## Homo sapiens CTDNEP1 CTD nuclear envelope phosphatase 1

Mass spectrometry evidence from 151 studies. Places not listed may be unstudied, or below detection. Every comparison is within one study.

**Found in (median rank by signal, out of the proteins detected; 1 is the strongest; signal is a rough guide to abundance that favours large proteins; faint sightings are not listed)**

  sperm [rank 1500 of 4500 (4 studies, 1300 to 1800)]
  IMR-90 cells [rank 2100 of 7500 (1 study)]
  granulosa cells [rank 2200 of 5700 (1 study)]
  skeletal muscle [rank 2000 of 4200 (3 studies, 1800 to 2900)]
  iPSC-derived endothelial cells [rank 2700 of 6700 (1 study)]
  dermal fibroblasts [rank 2900 of 7500 (2 studies, 2500 to 3200)]
  skin [rank 2500 of 5400 (1 study)]
  HCT-15 cells [rank 2600 of 5400 (1 study)]
  NCI-H660 cells [rank 3500 of 9500 (1 study)]
  CD4+ T cells [rank 3200 of 7700 (2 studies, 3100 to 3300)]
  skin fibroblasts [rank 2600 of 5000 (2 studies, 2100 to 3100)]
  adrenal gland [rank 3000 of 6900 (2 studies, 2000 to 4100)]
  T-REx-293 cells [rank 3500 of 8900 (1 study)]
  2-cell embryo [rank 2900 of 6100 (1 study)]
  OV231 cells [rank 3300 of 7200 (1 study)]
  CD8+ CAR-T cells [rank 3100 of 6400 (1 study)]
  blood [rank 2300 of 3400 (1 study)]
  MIA PaCa-2 cells [rank 3500 of 7700 (2 studies, 3500 to 3600)]
  SK-MEL-2 cells [rank 3300 of 6600 (1 study)]
  fibroblasts [rank 2800 of 4700 (3 studies, 2100 to 3700)]
  PSN1 cells [rank 3900 of 8900 (1 study)]
  PEO1 cells [rank 3300 of 6300 (1 study)]
  HEK293 cells [rank 3700 of 7900 (10 studies, middle half 2800 to 5000)]
  exocrine pancreas [rank 3500 of 6700 (1 study)]
  monocyte-derived macrophages [rank 3300 of 5800 (2 studies, 2900 to 3600)]
  iPSC-derived dopaminergic neurons [rank 4000 of 8800 (1 study)]
  cerebral organoids [rank 3800 of 7800 (1 study)]
  H441 cells [rank 3800 of 7700 (2 studies, 3100 to 4600)]
  thoracic aorta [rank 3600 of 6800 (1 study)]
  iPSC-derived neurons [rank 4100 of 8200 (2 studies, 4000 to 4100)]
  A375 cells [rank 4000 of 7400 (4 studies, 2300 to 5100)]
  N/TERT-1 keratinocytes [rank 3900 of 6900 (1 study)]
  U2OS cells [rank 4500 of 9300 (2 studies, 3400 to 5700)]
  HepG2 cells [rank 4300 of 8200 (7 studies, 2400 to 5300)]
  pancreatic islets [rank 3900 of 6900 (1 study)]
  HEK293T cells [rank 4300 of 8100 (6 studies, 2100 to 6400)]
  LNCaP cells [rank 4200 of 7700 (2 studies, 4000 to 4500)]
  PC-3 cells [rank 4300 of 7900 (2 studies, 4000 to 4600)]
  prostate cancer cells [rank 4800 of 9600 (1 study)]
  CD4+ CAR-T cells [rank 3500 of 5100 (1 study)]
  Panc-1 cells [rank 4100 of 7000 (2 studies, 3600 to 4600)]
  Huh7 cells [rank 4300 of 7500 (4 studies, 2900 to 5600)]
  intestinal organoid monolayers (Homo sapiens with microbial community) [rank 3900 of 6300 (1 study)]
  SH-SY5Y cells [rank 4500 of 8400 (3 studies, 4500 to 5200)]
  A549 cells (Homo sapiens with Influenza B virus) [rank 3600 of 5300 (1 study)]
  SW620 cells [rank 4100 of 6700 (2 studies, 3900 to 4200)]
  A549 cells (Homo sapiens with Influenza A virus) [rank 4700 of 8800 (2 studies, 3800 to 5600)]
  A549 cells [rank 4500 of 7900 (7 studies, 2600 to 5900)]
  glioblastoma [rank 4600 of 8300 (2 studies, 4100 to 5100)]
  NCI-H2030 cells [rank 4000 of 6200 (1 study)]
  HCT116 cells [rank 4500 of 7800 (5 studies, 1600 to 7200)]
  BE(2)-C cells [rank 4400 of 7400 (1 study)]
  MDA-MB-231 cells [rank 4700 of 8300 (4 studies, 2600 to 6700)]
  HUVEC [rank 4700 of 8500 (3 studies, 3600 to 5400)]
  jejunal enterocytes [rank 4100 of 6200 (1 study)]
  germinal vesicle oocytes [rank 4000 of 6000 (1 study)]
  jejunal enteroids [rank 4300 of 6700 (1 study)]
  induced pluripotent stem cells [rank 4700 of 8000 (5 studies, 3200 to 5500)]
  peripheral blood mononuclear cells [rank 4300 of 6600 (1 study)]
  trophectoderm-like cells [rank 5000 of 8600 (1 study)]
  bone marrow mesenchymal stem cells [rank 4600 of 7100 (1 study)]
  glioma stem cells [rank 4600 of 7000 (1 study)]
  liver metastasis [rank 4600 of 7000 (1 study)]
  A549-ACE2 cells [rank 4400 of 6300 (1 study)]
  giant cell tumor of bone cells [rank 4700 of 7000 (1 study)]
  Huh7 cells (Homo sapiens with Severe acute respiratory syndrome coronavirus 2) [rank 4800 of 7600 (1 study)]
  placenta barrier model [rank 4700 of 7000 (1 study)]
  jejunal mucosa [rank 4500 of 6400 (1 study)]
  cardiac endothelial cells [rank 5100 of 8400 (1 study)]
  MFM223 and MDA-MB-231 cells [rank 4700 of 6900 (1 study)]
  blood outgrowth endothelial cells [rank 5200 of 8300 (1 study)]
  HAP1 cells [rank 5000 of 7700 (2 studies, 4800 to 5300)]
  cultured cancer cells [rank 5200 of 8300 (1 study)]
  Jurkat cells [rank 5300 of 8400 (3 studies, 3100 to 5400)]
  MDA-MB-468 cells [rank 6000 of 11000 (1 study)]
  NB1 cells [rank 5300 of 8300 (2 studies, 4500 to 6100)]
  cholangiocytes [rank 5100 of 7500 (1 study)]
  HT-1080 cells [rank 5400 of 8500 (2 studies, 5400 to 5500)]
  293T cells (Homo sapiens with Severe acute respiratory syndrome coronavirus 2) [rank 5200 of 7600 (1 study)]
  microglia [rank 5000 of 7200 (1 study)]
  articular chondrocytes [rank 5100 of 7200 (1 study)]
  leukemic stem/progenitor cells [rank 5300 of 7800 (1 study)]
  iPSC-derived macrophages [rank 5700 of 9100 (1 study)]
  lung endothelial cells [rank 5500 of 8500 (1 study)]
  kidney endothelial cells [rank 5500 of 8500 (1 study)]
  neural stem cells [rank 5500 of 8400 (2 studies, 4500 to 6500)]
  MV4-11 cells [rank 5400 of 8100 (2 studies, 4500 to 6300)]
  OVCAR-3 cells [rank 5600 of 8700 (2 studies, 4700 to 6500)]
  LS180 cells [rank 6300 of 11000 (1 study)]
  293T cells [rank 5300 of 7600 (1 study)]
  lymphoma cell lines [rank 5800 of 9100 (1 study)]
  D283 Med cells [rank 6000 of 9600 (1 study)]
  aortic endothelial cells [rank 5700 of 8600 (1 study)]
  liver endothelial cells [rank 5600 of 8400 (1 study)]
  mobilized peripheral blood CD34+ cells [rank 5700 of 8300 (1 study)]
  SK-MEL-28 cells [rank 7600 of 11000 (1 study)]

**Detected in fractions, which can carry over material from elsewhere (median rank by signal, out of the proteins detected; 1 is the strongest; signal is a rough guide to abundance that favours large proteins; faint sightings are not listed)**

  IMR-90 cells, insoluble fraction [rank 840 of 7300 (1 study)]
  iPSC-derived cardiac fibroblast matrix, decellularized extracellular matrix [rank 1500 of 5700 (1 study)]
  A549 cells, early endosomes (Homo sapiens with Influenza A virus) [rank 1900 of 7400 (1 study)]

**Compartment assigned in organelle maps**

  plasma membrane (UniProt gives endoplasmic reticulum and nucleus) [HCC827 cells, U251 cells]
  endoplasmic reticulum [HEK293 cells, iNeurons]

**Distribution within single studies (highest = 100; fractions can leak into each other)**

  thyroid cancer cells 100, upper aerodigestive tract cancer cell lines 30, skin cancer cell lines 30, esophagus cancer cell lines 27, down to large intestine cancer cell lines 25
  BT-549 cells 100, HCC1937 cells 72, HCC70 cells 71, HCC1954 cells 71, down to LCC2 cells 56
  fractions of MDA-MB-231 cells: large extracellular vesicles 100, motile vesicles 81, blebbisomes 69, small extracellular vesicles 45

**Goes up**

  chronic heat stress 39 °C for 1 day vs 37 °C, wild type [human HEK293T cells]: 1.5× (n=3)
  chronic heat stress 39 °C for 4 days vs 37 °C, wild type [human HEK293T cells]: 1.6× (n=3)
  chronic heat stress 39 °C for 4 days vs 37 °C, Hsp90α knockout [human HEK293T cells]: 1.9× (n=3)
  narciclasine (24 h) vs DMSO [human HMC3 microglial cells]: 2.1× (n=3)
  Torin2 (24 h) vs DMSO [human HMC3 microglial cells]: 2.3× (n=3)
  Inflachromene (5 days) vs untreated [proliferative early-passage human IMR90 lung fibroblasts]: 1.5× (n=3)
  day 1 vs day 0 of neuronal differentiation [H9 human embryonic stem cells differentiating into induced neurons by NGN2 induction]: 1.5× (n=2)
  day 2 vs day 0 of neuronal differentiation [H9 human embryonic stem cells differentiating into induced neurons by NGN2 induction]: 1.6× (n=2)
  day 4 vs day 0 of neuronal differentiation [H9 human embryonic stem cells differentiating into induced neurons by NGN2 induction]: 1.8× (n=2)
  day 6 vs day 0 of neuronal differentiation [H9 human embryonic stem cells differentiating into induced neurons by NGN2 induction]: 1.8× (n=2); this study has 3 more such comparisons
  day 14 of neuronal induction vs undifferentiated iPSCs [human iPSC-derived cells carrying doxycycline-inducible NGN2, cultured feeder-free]: 2× (n=3)
  day 3 of neuronal differentiation vs undifferentiated iPSCs [human KOLF2.1J iPSCs differentiated into neurons in culture]: 1.9× (n=5)
  day 7 of neuronal differentiation vs undifferentiated iPSCs [human KOLF2.1J iPSCs differentiated into neurons in culture]: 2.8× (n=5)
  day 10 of neuronal differentiation vs undifferentiated iPSCs [human KOLF2.1J iPSCs differentiated into neurons in culture]: 2× (n=5)
  day 14 of neuronal differentiation vs undifferentiated iPSCs [human KOLF2.1J iPSCs differentiated into neurons in culture]: 2.5× (n=5); this study has 2 more such comparisons
  day 4 of differentiation vs day 0 iPSCs [human Ff-I01 iPSCs differentiated into hepatocyte-like cells in 2D culture]: 2.2× (n=2)
  day 7 of differentiation vs day 0 iPSCs [human Ff-I01 iPSCs differentiated into hepatocyte-like cells in 2D culture]: 3× (n=3)
  day 9 of differentiation vs day 0 iPSCs [human Ff-I01 iPSCs differentiated into hepatocyte-like cells in 2D culture]: 2.7× (n=3)
  day 11 of differentiation vs day 0 iPSCs [human Ff-I01 iPSCs differentiated into hepatocyte-like cells in 2D culture]: 2.5× (n=3); this study has 3 more such comparisons
  CL1-5 cell line vs CL1-0 cell line [membrane proteins from human lung adenocarcinoma cell lines]: 2.1× (n=3)
  retinoic acid then retinoic acid plus TPA in 10% FBS for 6 days vs undifferentiated [human SH-SY5Y neuroblastoma cells]: 2.6× (n=3)
  retinoic acid in 3% FBS for 6 days vs undifferentiated [human SH-SY5Y neuroblastoma cells]: 3.6× (n=3)
  retinoic acid then retinoic acid plus TPA in 3% FBS for 6 days vs undifferentiated [human SH-SY5Y neuroblastoma cells]: 2.1× (n=3)
  TBXT-inhibiting DARPin D4 vs control DARPin E3_5, both with non-targeting sgRNA [human UM-Chor1 chordoma cells expressing Cas9]: 2× (n=3)
  aging vs control [human WI-38 fibroblast cells]: 1.8×

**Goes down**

  Torin plus CK2 inhibitor vs Torin alone [cultured human cells (FamC set)]: 1.7× (n=4)
  25 µM mitragynine (24 h) vs DMSO vehicle [human HT-29 colorectal adenocarcinoma cells]: quantified only in vehicle control (n=5)
  50 µM mitragynine (24 h) vs DMSO vehicle [human HT-29 colorectal adenocarcinoma cells]: quantified only in vehicle control (n=5)
  iPSC 201B7 vs parental dermal fibroblasts [human induced pluripotent stem cells 201B7 vs human dermal fibroblasts HDF1388 in culture]: 2.7× (n=3)

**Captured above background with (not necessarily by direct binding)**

  FLAG-PLIN5 pull-down vs FLAG-β-Gal pull-down [anti-FLAG pull-downs from human AC16 cardiomyocytes]: quantified only in PLIN5 wt IP (n=3)
  FLAG-PLIN5(Δ461-463) pull-down vs FLAG-β-Gal pull-down [anti-FLAG pull-downs from human AC16 cardiomyocytes]: quantified only in PLIN5 Δ461-463 IP (n=3)
  RHBDL4 Dap trap vs catalytically dead Ala RHBDL4 [RHBDL4 substrate-trap pull-downs from human cells]: quantified only in Dap trap (n=3)
  SH-SZT2 pull-down (starved) vs SH-GFP pull-down [anti-Strep pull-downs from human HEK293 Flp-In T-REx cells inducibly expressing SH-tagged bait]: quantified only in SZT2 starved (n=6)
  ZDHHC20(Y181G) vs wild-type ZDHHC20, both labelled with 18-Bz probe [probe-labelled, click-enriched proteins from human HEK293T cells overexpressing ZDHHC20]: quantified only in Y181G mutant (n=4)
  ZDHHC15(Y184G) vs wild-type ZDHHC15, both labelled with 20-cPr probe [probe-labelled, click-enriched proteins from human PANC-1 cells overexpressing ZDHHC15]: quantified only in Y184G mutant (n=4)
  ZDHHC20(Y181G) vs wild-type ZDHHC20, both labelled with 18-Bz probe [probe-labelled, click-enriched proteins from human PANC-1 cells overexpressing ZDHHC20]: quantified only in Y181G mutant (n=4)

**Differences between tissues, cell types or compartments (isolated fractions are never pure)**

  late vs early endosomes, infected without amphotericin B [Homo sapiens A549 cells]: 2× lower (n=3)
  membrane/organelle fraction vs cytosol, resting cells [Homo sapiens CD4+ T cells]: 2× higher (n=3)
  nuclear vs cytoplasmic fraction, mock-infected [Homo sapiens foreskin fibroblasts]: 2.5× higher (n=3)
  MoVes vs small EVs [extracellular vesicles from human MDA-MB-231 breast cancer cells]: 1.9× higher (n=3)

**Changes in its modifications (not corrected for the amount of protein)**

  K101 ubiquitination (GlyGly-Lys) (O95476): SARS-CoV-2 infection (24 h) vs mock [human A549-ACE2 cells]: 2.4× higher (n=4)